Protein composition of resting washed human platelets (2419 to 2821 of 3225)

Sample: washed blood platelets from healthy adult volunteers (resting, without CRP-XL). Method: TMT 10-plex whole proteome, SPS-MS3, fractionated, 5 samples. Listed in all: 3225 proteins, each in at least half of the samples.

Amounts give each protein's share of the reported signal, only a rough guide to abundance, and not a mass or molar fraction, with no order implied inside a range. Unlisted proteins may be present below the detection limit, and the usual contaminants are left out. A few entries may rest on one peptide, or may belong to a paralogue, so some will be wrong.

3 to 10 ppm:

AAK1
AASDHPPT
ABHD12
ABHD17A
ABHD17B
ABHD4
ABRAXAS2
ABTB3
ACACA
ACACB
ACAD8
ACOT2
ACP2
ACSBG1
ACSF2
ACSF3
ACSL1
ACVR1
ADAM9
ADK
ADPRS
ADRA2A
AFTPH
AGFG2
AGK
AGO2
AIDA
AKAP10
AKR1B1
ALDH7A1
ANAPC7
AP4B1
AP4E1
ARFGAP3
ARHGAP35
ARHGAP5
ARHGEF10
ARHGEF6
ARIH1
ARIH2
ARL15
ARMH3
ARPC1A
ARPP19
ATG4B
ATG5
ATP2B1
ATP2B4
ATP6AP1
ATP6V1G1
ATP7A
ATP9B
ATXN2
ATXN2L
AUH
B4GALT1
BABAM2
BAG2
BCR
BGN
BIRC6
BLK
BLOC1S1
BLOC1S3
BLOC1S4
BLOC1S6
BMP2K
BNIP1
BORCS6
C19orf25
C1QC
C1R
C4BPA
C6
C8A
C8G
CAMK2D
CAMK2G
CAMSAP1
CAPRIN1
CARD6
CCDC124
CCDC127
CCDC88A
CCDC90B
CD244
CDC37L1
CEP44
CFHR1
CHM
CHST12
CIB1
CLCN7
CLEC16A
CLN8
CLPTM1
CLPTM1L
COG1
COG6
COG8
COMMD1
COMMD4
COX7C
CPPED1
CRADD
CRTAP
CRYM
CSNK1A1
CSNK2B
CTIF
CUL4A
CUL7
CYTH1
DAAM2
DDHD2
DDX3Y
DENND2D
DHRS1
DHX9
DICER1
DIS3L2
DLGAP4
DMXL1
DNAJA1
DNAJB2
DNAJC19
DNAJC8
DOCK1
DUSP23
DYNC1LI2
EDF1
EEFSEC
EIF3M
EMC3
ENOSF1
EPHX2
ERLEC1
ETFDH
EVA1B
F12
FKBP4
FMR1
FOCAD
FRMD8
GALT
GBP2
GBP4
GEMIN5
GGA3
GGACT
GGPS1
GGT1
GIGYF2
GLA
GMDS
GNA12
GNAI1
GOPC
GPR107
GTDC1
HACD3
HEXIM1
HIF1AN
HIKESHI
HINT3
HSDL2
HSPA13
IDE
IDH3B
IGHD
IGHG3
IL6ST
INPP1
IRAK3
ISLR
ITCH
ITGB1BP2
ITSN1
KANK2
KCTD9
KIF13A
KPNA4
KXD1
KYAT3
LGALS8
LHPP
LMF2
LPL
LRSAM1
LSM12
LSM3
LTN1
LUZP1
LYSMD3
LYST
MAN2B1
MAN2C1
MBOAT7
MCCC1
MCRIP1
MEAK7
MED12L
METTL26
MFN1
MFSD6
MGAT1
MGAT4B
MICAL3
MIGA2
MINDY2
MKRN2
MLYCD
MOB4
MPDU1
MPV17
MRPL28
MRPL44
MRPL45
MTFR1L
MTMR2
MTMR9
MVB12B
MYD88
MYG1
MYL4
N4BP1
na
NAA25
NADK2
NCK1
NDUFB8
NDUFS4
NFATC1
NIF3L1
NIPSNAP3A
NIT1
NMNAT3
NUDCD1
NUDCD2
NUDT16
NUMB
OGA
OGT
PAFAH1B3
PAG1
PAK4
PAPSS2
PARP9
PBLD
PCTP
PDE12
PDE2A
PDE6D
PDHX
PDP1
PGLYRP2
PHPT1
PIEZO1
PIK3C3
PIP4K2B
PIP4P2
PITHD1
PITPNA
PITPNC1
PITRM1
PLOD2
PMPCA
POGLUT3
POR
PPCDC
PPIL3
PPP1R14B
PPP2CA
PRDX4
PREPL
PRMT2
PRPS1
PRUNE2
PSMB2
PSMB9
PTGES2
PTGR1
PTK7
PTMA
PXK
RAB31
RAB34
RAB3D
RAB3IP
RABEP2
RABGEF1
RALA
RALBP1
RALGAPA1
RALGAPA2
RALGAPB
RARRES1
RDH14
REXO2
RHBDF2
RINT1
RIPOR2
RMC1
RNF123
RP2
RPAP3
RPS13
RPS21
RPS6KB1
RPS9
RRAGC
SAMM50
SARS2
SBF1
SCAMP4
SDCBP
SDF2
SEC24B
SEC61A1
SEC63
SEL1L
SELENOT
SERPINA4
SF3B2
SFXN5
SH3BP1
SIPA1
SLC12A2
SLC22A23
SLC25A46
SLC27A2
SLC27A3
SLC30A5
SLC33A1
SLC35D3
SLC6A4
SMYD3
SNX24
SNX27
SNX29
SPNS1
SSH1
STARD3NL
STAT2
STUM
STX16
SUMO3
SV2A
SYCP2
SYNRG
TANK
TARS3
TBC1D17
TCP11L1
TECPR2
TGFBI
TGFBRAP1
THTPA
TIA1
TMCC2
TMEM104
TMEM222
TMEM245
TMEM87B
TMEM94
TMOD2
TNFAIP2
TOM1L1
TRAPPC14
TRAPPC2
TRAPPC4
TRIM4
TRIM56
TSFM
TSPAN32
TTC39B
TXNRD2
UBAC1
UBAP1
UBE2G2
UBE2I
UBE2Q1
UBE3A
UQCRH
VAMP2
VCAM1
VKORC1L1
VPS26A
VPS26C
VPS35L
VPS37C
WASH3P
WDR37
WDR77
WDR81
WIPF2
XK
XPO4
YIF1B
ZC3H15
ZFYVE1
ZFYVE19
ZNG1B